**Felis catus AHSA1 (Activator of HSP90 ATPase activity 1)**

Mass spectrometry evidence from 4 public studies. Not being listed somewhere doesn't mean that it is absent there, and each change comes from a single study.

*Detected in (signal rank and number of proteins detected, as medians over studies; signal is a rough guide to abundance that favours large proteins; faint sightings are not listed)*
* oocytes: no. 600 of 3200 (1 study)
* blood serum: no. 560 of 1600 (1 study)
* skeletal muscle: no. 1100 of 2100 (1 study)
* renal cortex: no. 1200 of 2600 (1 study)
* renal medulla: no. 1500 of 2400 (1 study)